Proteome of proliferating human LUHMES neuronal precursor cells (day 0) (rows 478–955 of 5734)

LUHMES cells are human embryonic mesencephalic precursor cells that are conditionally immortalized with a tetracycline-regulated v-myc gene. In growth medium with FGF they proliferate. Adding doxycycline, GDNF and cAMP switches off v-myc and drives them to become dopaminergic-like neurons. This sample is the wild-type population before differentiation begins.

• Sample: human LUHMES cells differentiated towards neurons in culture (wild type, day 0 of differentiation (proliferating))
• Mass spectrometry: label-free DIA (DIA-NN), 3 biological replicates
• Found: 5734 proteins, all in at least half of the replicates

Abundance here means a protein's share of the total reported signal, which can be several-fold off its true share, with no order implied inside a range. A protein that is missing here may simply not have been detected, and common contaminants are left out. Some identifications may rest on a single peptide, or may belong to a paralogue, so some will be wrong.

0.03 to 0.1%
• Acetyl-CoA acetyltransferase, cytosolic (ACAT2)
• Aconitate hydratase, mitochondrial (ACO2)
• Alcohol dehydrogenase class-3 (ADH5)
• Adenylosuccinate lyase (ADSL)
• Adenylosuccinate synthetase isozyme 2 (ADSS2)
• Alpha-aminoadipic semialdehyde dehydrogenase (ALDH7A1)
• THO complex subunit 4 (ALYREF)
• Apoptosis inhibitor 5 (API5)
• Actin-related protein 2/3 complex subunit 4 (ARPC4)
• Asparagine synthetase [glutamine-hydrolyzing] (ASNS)
• ATPase family AAA domain-containing protein 3A (ATAD3A)
• Sodium/potassium-transporting ATPase subunit alpha-3 (ATP1A3)
• Mitotic checkpoint protein BUB3 (BUB3)
• eIF5-mimic protein 1 (BZW2)
• Adenylyl cyclase-associated protein 1 (CAP1)
• F-actin-capping protein subunit beta (CAPZB)
• Cerebellin-4 (CBLN4)
• Cystathionine beta-synthase (CBS)
• Chromobox protein homolog 5 (CBX5)
• Cell cycle and apoptosis regulator protein 2 (CCAR2)
• Hsp90 co-chaperone Cdc37 (CDC37)
• Chromodomain-helicase-DNA-binding protein 4 (CHD4)
• Calponin-3 (CNN3)
• Cytochrome c oxidase subunit 6B1 (COX6B1)
• Cytochrome c oxidase subunit 6C (COX6C)
• DAZ-associated protein 1 (DAZAP1)
• Acyl-CoA-binding protein (DBI)
• dCTP pyrophosphatase 1 (DCTPP1)
• Dolichyl-diphosphooligosaccharide--protein glycosyltransferase 48 kDa subunit (DDOST)
• ATP-dependent RNA helicase DDX1 (DDX1)
• Probable ATP-dependent RNA helicase DDX6 (DDX6)
• Protein DEK (DEK)
• Delta(24)-sterol reductase (DHCR24)
• Dihydrolipoyllysine-residue acetyltransferase component of pyruvate dehydrogenase complex, mitochondrial (DLAT)
• DnaJ homolog subfamily A member 1 (DNAJA1)
• Cytoplasmic dynein 1 heavy chain 1 (DYNC1H1)
• 116 kDa U5 small nuclear ribonucleoprotein component (EFTUD2)
• Eukaryotic translation initiation factor 2 subunit 3 (EIF2S3)
• Eukaryotic translation initiation factor 3 subunit D (EIF3D)
• Eukaryotic translation initiation factor 3 subunit E (EIF3E)
• Eukaryotic translation initiation factor 3 subunit G (EIF3G)
• Eukaryotic translation initiation factor 3 subunit L (EIF3L)
• Eukaryotic translation initiation factor 4B (EIF4B)
• Eukaryotic translation initiation factor 4 gamma 1 (EIF4G1)
• Eukaryotic translation initiation factor 5 (EIF5)
• S-formylglutathione hydrolase (ESD)
• Phenylalanine--tRNA ligase beta subunit (FARSB)
• Farnesyl pyrophosphate synthase (FDPS)
• Peptidyl-prolyl cis-trans isomerase FKBP1A (FKBP1A)
• Glycine--tRNA ligase (GARS1)
• Stalled ribosome sensor GCN1 (GCN1)
• Glutaredoxin-3 (GLRX3)
• Guanine nucleotide-binding protein subunit alpha-13 (GNA13)
• Glutathione reductase, mitochondrial (GSR)
• General transcription factor II-I (GTF2I)
• GTP-binding protein 4 (GTPBP4)
• Histone H1.10 (H1-10)
• Histone H1.2 (H1-2)
• Histidine--tRNA ligase, cytoplasmic (HARS1)
• Adenosine 5'-monophosphoramidase HINT1 (HINT1)
• Heterogeneous nuclear ribonucleoprotein A/B (HNRNPAB)
• 3-hydroxyacyl-CoA dehydrogenase type-2 (HSD17B10)
• Hypoxia up-regulated protein 1 (HYOU1)
• MICOS complex subunit MIC60 (IMMT)
• Importin-4 (IPO4)
• Inositol-3-phosphate synthase 1 (ISYNA1)
• Delta(14)-sterol reductase LBR (LBR)
• U6 snRNA-associated Sm-like protein LSm7 (LSM7)
• Acyl-protein thioesterase 1 (LYPLA1)
• Mitotic spindle assembly checkpoint protein MAD2A (MAD2L1)
• Alpha-mannosidase 2C1 (MAN2C1)
• Myristoylated alanine-rich C-kinase substrate (MARCKS)
• DNA replication licensing factor MCM4 (MCM4)
• DNA replication licensing factor MCM5 (MCM5)
• DNA replication licensing factor MCM6 (MCM6)
• Myb-binding protein 1A (MYBBP1A)
• Myosin-10 (MYH10)
• Myosin regulatory light chain 12B (MYL12B/MYL12A)
• Myosin light polypeptide 6 (MYL6)
• Alpha-soluble NSF attachment protein (NAPA)
• NADH dehydrogenase [ubiquinone] iron-sulfur protein 3, mitochondrial (NDUFS3)
• Ubiquitin-like protein NEDD8 (NEDD8)
• Nucleolar protein 56 (NOP56)
• Nucleolar protein 58 (NOP58)
• Puromycin-sensitive aminopeptidase (NPEPPS)
• Nuclear migration protein nudC (NUDC)
• Nuclear transport factor 2 (NUTF2)
• Obg-like ATPase 1 (OLA1)
• Ubiquitin thioesterase OTUB1 (OTUB1)
• Protein disulfide-isomerase A4 (PDIA4)
• Prefoldin subunit 2 (PFDN2)
• Profilin-2 (PFN2)
• Peroxiredoxin-4 (PRDX4)
• Protein arginine N-methyltransferase 5 (PRMT5)
• Prosaposin (PSAP)
• Proteasome subunit alpha type-3 (PSMA3)
• Proteasome subunit alpha type-5 (PSMA5)
• Proteasome subunit beta type-6 (PSMB6)
• 26S proteasome regulatory subunit 4 (PSMC1)
• 26S proteasome regulatory subunit 7 (PSMC2)
• 26S proteasome regulatory subunit 6B (PSMC4)
• 26S proteasome non-ATPase regulatory subunit 1 (PSMD1)
• 26S proteasome non-ATPase regulatory subunit 11 (PSMD11)
• 26S proteasome non-ATPase regulatory subunit 14 (PSMD14)
• 26S proteasome non-ATPase regulatory subunit 8 (PSMD8)
• Glutamine--tRNA ligase (QARS1)
• Ras-related protein Rab-11B (RAB11B)
• Ras-related protein Rab-14 (RAB14)
• Ras-related protein Rab-5C (RAB5C)
• Ras-related protein Rap-1A (RAP1A)
• RNA-binding protein 39 (RBM39)
• Ribonuclease inhibitor (RNH1)
• Ribosomal protein eL22-like (RPL22L1)
• Large ribosomal subunit protein eL43 (RPL37A)
• Large ribosomal subunit protein eL39 (RPL39/RPL39P5)
• Dolichyl-diphosphooligosaccharide--protein glycosyltransferase subunit 2 (RPN2)
• Small ribosomal subunit protein uS19 (RPS15)
• Ribonucleoside-diphosphate reductase large subunit (RRM1)
• RRP12-like protein (RRP12)
• Scaffold attachment factor B1 (SAFB)
• SAP domain-containing ribonucleoprotein (SARNP)
• Septin-2 (SEPTIN2)
• SRA stem-loop-interacting RNA-binding protein, mitochondrial (SLIRP)
• Small nuclear ribonucleoprotein F (SNRPF)
• Translocon-associated protein subunit delta (SSR4)
• Stathmin-2 (STMN2)
• Surfeit locus protein 4 (SURF4)
• Transaldolase (TALDO1)
• Very-long-chain enoyl-CoA reductase (TECR)
• Thyroid hormone receptor-associated protein 3 (THRAP3)
• Nucleolysin TIAR (TIAL1)
• Mitochondrial import inner membrane translocase subunit TIM50 (TIMM50)
• Sigma intracellular receptor 2 (TMEM97)
• Transportin-1 (TNPO1)
• DNA topoisomerase 1 (TOP1)
• Transformer-2 protein homolog beta (TRA2B)
• Thioredoxin domain-containing protein 5 (TXNDC5)
• Thioredoxin-like protein 1 (TXNL1)
• Cytochrome b-c1 complex subunit 1, mitochondrial (UQCRC1)
• Cytochrome b-c1 complex subunit 2, mitochondrial (UQCRC2)
• Cytochrome b-c1 complex subunit Rieske, mitochondrial (UQCRFS1)
• WD repeat-containing protein 1 (WDR1)
• Y-box-binding protein 3 (YBX3)
• 14-3-3 protein eta (YWHAH)

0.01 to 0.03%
• Alanine--tRNA ligase, cytoplasmic (AARS1)
• L-aminoadipate-semialdehyde dehydrogenase-phosphopantetheinyl transferase (AASDHPPT)
• ATP-binding cassette sub-family E member 1 (ABCE1)
• ATP-binding cassette sub-family F member 1 (ABCF1)
• Acetyl-CoA carboxylase 1 (ACACA)
• Apoptotic chromatin condensation inducer in the nucleus (ACIN1)
• Actin-like protein 6A (ACTL6A)
• Alpha-centractin (ACTR1A)
• Actin-related protein 2 (ACTR2)
• Adenosine kinase (ADK)
• S-adenosylhomocysteine hydrolase-like protein 1 (AHCYL1)
• Apoptosis-inducing factor 1, mitochondrial (AIFM1)
• Aminoacyl tRNA synthase complex-interacting multifunctional protein 1 (AIMP1)
• Aminoacyl tRNA synthase complex-interacting multifunctional protein 2 (AIMP2)
• Aldo-keto reductase family 1 member A1 (AKR1A1)
• 1,5-anhydro-D-fructose reductase (AKR1E2)
• Acidic leucine-rich nuclear phosphoprotein 32 family member E (ANP32E)
• AP-2 complex subunit beta (AP2B1)
• Adipocyte plasma membrane-associated protein (APMAP)
• Coatomer subunit delta (ARCN1)
• ADP-ribosylation factor 5 (ARF5)
• Actin-related protein 2/3 complex subunit 1A (ARPC1A)
• Actin-related protein 2/3 complex subunit 5 (ARPC5)
• Sodium/potassium-transporting ATPase subunit alpha-1 (ATP1A1)
• Sarcoplasmic/endoplasmic reticulum calcium ATPase 2 (ATP2A2)
• ATP synthase F(1) complex subunit delta, mitochondrial (ATP5F1D)
• ATP synthase F(1) complex subunit epsilon, mitochondrial (ATP5F1E)
• ATP synthase F(0) complex subunit e, mitochondrial (ATP5ME)
• Ataxin-10 (ATXN10)
• BAG family molecular chaperone regulator 2 (BAG2)
• Large proline-rich protein BAG6 (BAG6)
• Apoptosis regulator BAX (BAX)
• BRCA2 and CDKN1A-interacting protein (BCCIP)
• BolA-like protein 2 (BOLA2)
• Ribosome biogenesis protein BOP1 (BOP1)
• Transcription factor BTF3 (BTF3)
• Bystin (BYSL)
• eIF5-mimic protein 2 (BZW1)
• Uncharacterized protein C11orf98 (C11orf98)
• Calumenin (CALU)
• Caprin-1 (CAPRIN1)
• T-complex protein 1 subunit zeta-2 (CCT6B)
• Cell division control protein 42 homolog (CDC42)
• Cofilin-2 (CFL2)
• Protein cholesin (CHLSN)
• Cysteine and histidine-rich domain-containing protein 1 (CHORDC1)
• CDGSH iron-sulfur domain-containing protein 2 (CISD2)
• Clathrin light chain A (CLTA)
• Clustered mitochondria protein homolog (CLUH)
• UMP-CMP kinase (CMPK1)
• Coatomer subunit alpha (COPA)
• Coatomer subunit beta (COPB1)
• Coatomer subunit beta' (COPB2)
• Coatomer subunit zeta-1 (COPZ1)
• Copine-3 (CPNE3)
• Cleavage and polyadenylation specificity factor subunit 6 (CPSF6)
• Cleavage and polyadenylation specificity factor subunit 7 (CPSF7)
• Dihydropyrimidinase-related protein 1 (CRMP1)
• Cold shock domain-containing protein E1 (CSDE1)
• Tyrosine-protein kinase CSK (CSK)
• Casein kinase II subunit alpha (CSNK2A1)
• Casein kinase II subunit beta (CSNK2B)
• C-terminal-binding protein 1 (CTBP1)
• Cathepsin D (CTSD)
• Src substrate cortactin (CTTN)
• Cytochrome b5 type B (CYB5B)
• Lanosterol 14-alpha demethylase (CYP51A1)
• Dolichyl-diphosphooligosaccharide--protein glycosyltransferase subunit DAD1 (DAD1)
• D-dopachrome decarboxylase (DDT)
• ATP-dependent RNA helicase DDX18 (DDX18)
• ATP-dependent RNA helicase DDX19B (DDX19B)
• ATP-dependent RNA helicase DDX39A (DDX39A)
• Probable ATP-dependent RNA helicase DDX47 (DDX47)
• Dihydrolipoyl dehydrogenase, mitochondrial (DLD)
• Dihydrolipoyllysine-residue succinyltransferase component of 2-oxoglutarate dehydrogenase complex, mitochondrial (DLST)
• DnaJ homolog subfamily A member 2 (DNAJA2)
• DnaJ homolog subfamily A member 3, mitochondrial (DNAJA3)
• DnaJ homolog subfamily C member 7 (DNAJC7)
• Dynamin-2 (DNM2)
• Developmentally-regulated GTP-binding protein 1 (DRG1)
• Cytoplasmic dynein 1 light intermediate chain 1 (DYNC1LI1)
• Dynein light chain roadblock-type 1 (DYNLRB1)
• Probable rRNA-processing protein EBP2 (EBNA1BP2)
• 3-beta-hydroxysteroid-Delta(8),Delta(7)-isomerase (EBP)
• Enoyl-CoA hydratase, mitochondrial (ECHS1)
• Proteasome adapter and scaffold protein ECM29 (ECPAS)
• Eukaryotic translation elongation factor 1 epsilon-1 (EEF1E1)
• Eukaryotic translation initiation factor 1A, X-chromosomal (EIF1AX)
• Eukaryotic translation initiation factor 2A (EIF2A)
• Eukaryotic translation initiation factor 2 subunit 2 (EIF2S2)
• Eukaryotic translation initiation factor 3 subunit H (EIF3H)
• Eukaryotic translation initiation factor 3 subunit I (EIF3I)
• Eukaryotic translation initiation factor 3 subunit J (EIF3J)
• Eukaryotic translation initiation factor 3 subunit M (EIF3M)
• Eukaryotic initiation factor 4A-II (EIF4A2)
• Eukaryotic translation initiation factor 4 gamma 2 (EIF4G2)
• Eukaryotic translation initiation factor 5B (EIF5B)
• Ribosomal RNA small subunit methyltransferase NEP1 (EMG1)
• Protein enabled homolog (ENAH)
• Bifunctional glutamate/proline--tRNA ligase (EPRS1)
• Enhancer of rudimentary homolog (ERH)
• Electron transfer flavoprotein subunit beta (ETFB)
• Exosome complex component RRP4 (EXOSC2)
• Protein FAM162A (FAM162A)
• Phenylalanine--tRNA ligase alpha subunit (FARSA)
• Squalene synthase (FDFT1)
• Fumarate hydratase, mitochondrial (FH)
• Peptidyl-prolyl cis-trans isomerase FKBP2 (FKBP2)
• Filamin-A (FLNA)
• Filamin-C (FLNC)
• Ferritin light chain (FTL)
• H/ACA ribonucleoprotein complex subunit 1 (GAR1)
• ATPase GET3 (GET3)
• Glutamate dehydrogenase 1, mitochondrial (GLUD1)
• Guanine nucleotide-binding protein G(I)/G(S)/G(T) subunit beta-1 (GNB1)
• Guanine nucleotide-binding protein-like 3 (GNL3)
• Aspartate aminotransferase, cytoplasmic (GOT1)
• COP9 signalosome complex subunit 1 (GPS1)
• GrpE protein homolog 1, mitochondrial (GRPEL1)
• G-rich sequence factor 1 (GRSF1)
• Glutamate-rich WD repeat-containing protein 1 (GRWD1)
• Eukaryotic peptide chain release factor GTP-binding subunit ERF3A (GSPT1)
• Eukaryotic peptide chain release factor GTP-binding subunit ERF3B (GSPT2)
• Glutathione S-transferase omega-1 (GSTO1)
• Histone H1.4 (H1-4)
• Very-long-chain (3R)-3-hydroxyacyl-CoA dehydratase 3 (HACD3)
• Hydroxyacyl-coenzyme A dehydrogenase, mitochondrial (HADH)
• Trifunctional enzyme subunit alpha, mitochondrial (HADHA)
• Histone acetyltransferase type B catalytic subunit (HAT1)
• Host cell factor 1 (HCFC1)
• Hepatoma-derived growth factor (HDGF)
• HEAT repeat-containing protein 1 (HEATR1)
• Signal peptide peptidase (HM13)
• High mobility group protein B2 (HMGB2)
• Heterogeneous nuclear ribonucleoprotein U-like protein 2 (HNRNPUL2)
• 4-hydroxyphenylpyruvate dioxygenase-like protein (HPDL)
• Heat shock-related 70 kDa protein 2 (HSPA2)
• Isocitrate dehydrogenase [NAD] subunit alpha, mitochondrial (IDH3A)
• Insulin-like growth factor 2 mRNA-binding protein 3 (IGF2BP3)
• U3 small nucleolar ribonucleoprotein protein IMP3 (IMP3)
• Isochorismatase domain-containing protein 1 (ISOC1)
• Jupiter microtubule associated homolog 1 (JPT1)
• Jupiter microtubule associated homolog 2 (JPT2)
• BTB/POZ domain-containing protein KCTD12 (KCTD12)
• Importin subunit alpha-5 (KPNA1)
• Importin subunit alpha-3 (KPNA4)
• Lysosome-associated membrane glycoprotein 1 (LAMP1)
• La-related protein 1 (LARP1)
• Lamin-B2 (LMNB2)
• Leucine-rich repeat-containing protein 47 (LRRC47)
• U6 snRNA-associated Sm-like protein LSm8 (LSM8)
• Cell growth-regulating nucleolar protein (LYAR)
• Microtubule-associated protein 4 (MAP4)
• Microtubule-associated protein RP/EB family member 1 (MAPRE1)
• MARCKS-related protein (MARCKSL1)
• Malignant T-cell-amplified sequence 1 (MCTS1)
• NAD-dependent malic enzyme, mitochondrial (ME2)
• Methionine aminopeptidase 2 (METAP2)
• 3-mercaptopyruvate sulfurtransferase (MPST)
• Large ribosomal subunit protein bL12m (MRPL12)
• Metastasis-associated protein MTA2 (MTA2)
• Mitochondrial carrier homolog 2 (MTCH2)
• Monofunctional C1-tetrahydrofolate synthase, mitochondrial (MTHFD1L)
• Exosome RNA helicase MTR4 (MTREX)
• MYG1 exonuclease (MYG1)
• N-alpha-acetyltransferase 15, NatA auxiliary subunit (NAA15)
• RNA cytidine acetyltransferase (NAT10)
• NADH dehydrogenase [ubiquinone] iron-sulfur protein 8, mitochondrial (NDUFS8)
• NADH dehydrogenase [ubiquinone] flavoprotein 2, mitochondrial (NDUFV2)
• Protein NipSnap homolog 1 (NIPSNAP1)
• 28S rRNA (cytosine(4447)-C(5))-methyltransferase (NOP2)
• Nucleoplasmin-3 (NPM3)
• Ribosome biogenesis protein NSA2 homolog (NSA2)
• Sterol-4-alpha-carboxylate 3-dehydrogenase, decarboxylating (NSDHL)
• RNA cytosine C(5)-methyltransferase NSUN2 (NSUN2)
• Cancer-related nucleoside-triphosphatase (NTPCR)
• Nuclear ubiquitous casein and cyclin-dependent kinase substrate 1 (NUCKS1)
• Cleavage and polyadenylation specificity factor subunit 5 (NUDT21)
• ADP-sugar pyrophosphatase (NUDT5)
• Nuclear pore complex protein Nup93 (NUP93)
• Serine/threonine-protein kinase OSR1 (OXSR1)
• Protein disulfide-isomerase (P4HB)
• Polyadenylate-binding protein 2 (PABPN1)
• Serine/threonine-protein kinase PAK 2 (PAK2)
• 28 kDa heat- and acid-stable phosphoprotein (PDAP1)
• Protein RRP5 homolog (PDCD11)
• Programmed cell death protein 4 (PDCD4)
• Programmed cell death 6-interacting protein (PDCD6IP)
• Pyruvate dehydrogenase E1 component subunit beta, mitochondrial (PDHB)
• Xaa-Pro dipeptidase (PEPD)
• Pescadillo homolog (PES1)
• Prefoldin subunit 1 (PFDN1)
• Serine/threonine-protein phosphatase PGAM5, mitochondrial (PGAM5)
• 6-phosphogluconolactonase (PGLS)
• Membrane-associated progesterone receptor component 1 (PGRMC1)
• Phosphatidylinositol transfer protein beta isoform (PITPNB)
• 5'-3' exonuclease PLD3 (PLD3)
• RNA-binding protein PNO1 (PNO1)
• Purine nucleoside phosphorylase (PNP)
• DNA-directed RNA polymerases I, II, and III subunit RPABC1 (POLR2E)
• Peptidyl-prolyl cis-trans isomerase D (PPID)
• Peptidyl-prolyl cis-trans isomerase F, mitochondrial (PPIF)
• Serine/threonine-protein phosphatase PP1-beta catalytic subunit (PPP1CB)
• Serine/threonine-protein phosphatase PP1-gamma catalytic subunit (PPP1CC)
• Prolyl endopeptidase (PREP)
• Glucosidase 2 subunit beta (PRKCSH)
• PC4 and SFRS1-interacting protein (PSIP1)
• Proteasome subunit alpha type-2 (PSMA2)
• Proteasome subunit beta type-4 (PSMB4)
• Proteasome subunit beta type-5 (PSMB5)
• Proteasome subunit beta type-7 (PSMB7)
• 26S proteasome regulatory subunit 8 (PSMC5)
• 26S proteasome non-ATPase regulatory subunit 13 (PSMD13)
• 26S proteasome non-ATPase regulatory subunit 2 (PSMD2)
• 26S proteasome non-ATPase regulatory subunit 3 (PSMD3)
• 26S proteasome non-ATPase regulatory subunit 6 (PSMD6)
• Proteasome activator complex subunit 3 (PSME3)
• Paraspeckle component 1 (PSPC1)
• Polypyrimidine tract-binding protein 2 (PTBP2)
• Parathymosin (PTMS)
• Poly(U)-binding-splicing factor PUF60 (PUF60)
• Pumilio homolog 3 (PUM3)
• Pseudouridylate synthase 1 homolog (PUS1)
• Pyrroline-5-carboxylate reductase 1, mitochondrial (PYCR1)
• Glycogen phosphorylase, brain form (PYGB)
• Ras-related protein Rab-6A (RAB6A)
• RNA-binding protein Raly (RALY)
• Ran GTPase-activating protein 1 (RANGAP1)
• Arginine--tRNA ligase, cytoplasmic (RARS1)
• RNA-binding protein 14 (RBM14)
• RNA-binding protein 3 (RBM3)
• RNA-binding protein 4 (RBM4)
• RNA-binding protein 8A (RBM8A)
• 2-iminobutanoate/2-iminopropanoate deaminase (RIDA)
• RNA-binding protein with serine-rich domain 1 (RNPS1)
• RNA-binding protein RO60 (RO60)
• Ribosome production factor 2 homolog (RPF2)
• Ribosomal protein uL30-like (RPL7L1)
• Ribonucleoside-diphosphate reductase subunit M2 (RRM2)
• U3 small nucleolar RNA-interacting protein 2 (RRP9)
• Ribosome biogenesis regulatory protein homolog (RRS1)
• RNA-splicing ligase RtcB homolog (RTCB)
• Reticulon-3 (RTN3)
• Reticulon-4 (RTN4)
• RNA transcription, translation and transport factor protein (RTRAF)
• SUMO-activating enzyme subunit 1 (SAE1)
• Sorting and assembly machinery component 50 homolog (SAMM50)
• Histone deacetylase complex subunit SAP18 (SAP18)
• Small COPII coat GTPase SAR1A (SAR1A)
• Serine--tRNA ligase, cytoplasmic (SARS1)
• Stearoyl-CoA desaturase (SCD)
• Succinate dehydrogenase [ubiquinone] flavoprotein subunit, mitochondrial (SDHA)
• Succinate dehydrogenase [ubiquinone] iron-sulfur subunit, mitochondrial (SDHB)
• Septin-11 (SEPTIN11)
• Septin-7 (SEPTIN7)
• Septin-9 (SEPTIN9)
• Serpin H1 (SERPINH1)
• Splicing factor 1 (SF1)
• Splicing factor 3A subunit 1 (SF3A1)
• Splicing factor 3B subunit 2 (SF3B2)
• Sideroflexin-1 (SFXN1)
• Small glutamine-rich tetratricopeptide repeat-containing protein alpha (SGTA)
• Endophilin-A2 (SH3GL1)
• Monocarboxylate transporter 1 (SLC16A1)
• Neutral amino acid transporter B(0) (SLC1A5)
• Electrogenic aspartate/glutamate antiporter SLC25A13, mitochondrial (SLC25A13)
• ADP/ATP translocase 1 (SLC25A4)
• Large neutral amino acids transporter small subunit 1 (SLC7A5)
• SWI/SNF-related matrix-associated actin-dependent regulator of chromatin subfamily A member 5 (SMARCA5)
• SWI/SNF complex subunit SMARCC1 (SMARCC1)
• Structural maintenance of chromosomes protein 1A (SMC1A)
• Spermine synthase (SMS)
• U5 small nuclear ribonucleoprotein 200 kDa helicase (SNRNP200)
• U5 small nuclear ribonucleoprotein 40 kDa protein (SNRNP40)
• U1 small nuclear ribonucleoprotein C (SNRPC)
• Superoxide dismutase [Mn], mitochondrial (SOD2)
• Sorbitol dehydrogenase (SORD)
• Sorcin (SRI)
• SRSF protein kinase 1 (SRPK1)
• Serrate RNA effector molecule homolog (SRRT)
• Serine/arginine-rich splicing factor 11 (SRSF11)
• Translocon-associated protein subunit alpha (SSR1)
• Serine-threonine kinase receptor-associated protein (STRAP)
• Spermatid perinuclear RNA-binding protein (STRBP)
• Dolichyl-diphosphooligosaccharide--protein glycosyltransferase subunit STT3A (STT3A)
• Succinate--CoA ligase [ADP/GDP-forming] subunit alpha, mitochondrial (SUCLG1)
• Protein SGT1 homolog (SUGT1)
• Small ubiquitin-related modifier 1 (SUMO1)
• Transcription elongation factor A protein 1 (TCEA1)
• Transcription elongation regulator 1 (TCERG1)
• Transcription factor A, mitochondrial (TFAM)
• Transferrin receptor protein 1 (TFRC)
• Mitochondrial import inner membrane translocase subunit TIM44 (TIMM44)
• Talin-1 (TLN1)
• Voltage-gated monoatomic cation channel TMEM109 (TMEM109)
• Thioredoxin-related transmembrane protein 1 (TMX1)
• Mitochondrial import receptor subunit TOM20 homolog (TOMM20)
• Mitochondrial import receptor subunit TOM70 (TOMM70)
• DNA topoisomerase 2-alpha (TOP2A)
• DNA topoisomerase 2-beta (TOP2B)
• Tumor protein D54 (TPD52L2)
• Tropomyosin alpha-3 chain (TPM3)
• Transformer-2 protein homolog alpha (TRA2A)
• Elongation factor Ts, mitochondrial (TSFM)
• Translin (TSN)
• Pre-rRNA-processing protein TSR1 homolog (TSR1)
• Tubulin--tyrosine ligase-like protein 12 (TTLL12)
• Tubulin alpha chain-like 3 (TUBAL3)
• Tubulin beta-6 chain (TUBB6)
• Thioredoxin domain-containing protein 12 (TXNDC12)
• Thioredoxin reductase 1, cytoplasmic (TXNRD1)
• Thymidylate synthase (TYMS)
• Splicing factor U2AF 35 kDa subunit (U2AF1)
• SUMO-activating enzyme subunit 2 (UBA2)
• NEDD8-conjugating enzyme Ubc12 (UBE2M)
• Ubiquitin-conjugating enzyme E2 T (UBE2T)
• Nucleolar transcription factor 1 (UBTF)
• UBX domain-containing protein 1 (UBXN1)
• Ubiquitin carboxyl-terminal hydrolase isozyme L5 (UCHL5)
• UDP-glucose 6-dehydrogenase (UGDH)
• E3 ubiquitin-protein ligase UHRF1 (UHRF1)
• Cytochrome b-c1 complex subunit 6, mitochondrial (UQCRH)
• Ubiquitin carboxyl-terminal hydrolase 14 (USP14)
• Vesicle-associated membrane protein-associated protein A (VAPA)
• Vacuolar protein sorting-associated protein 26A (VPS26A)
• Vacuolar protein sorting-associated protein 35 (VPS35)
• Serine/threonine-protein kinase VRK1 (VRK1)
• Tryptophan--tRNA ligase, cytoplasmic (WARS1)
• WD repeat-containing protein 36 (WDR36)
• WD repeat-containing protein 43 (WDR43)
• Exportin-1 (XPO1)
• Exportin-5 (XPO5)
• Exportin-T (XPOT)
• 5'-3' exoribonuclease 2 (XRN2)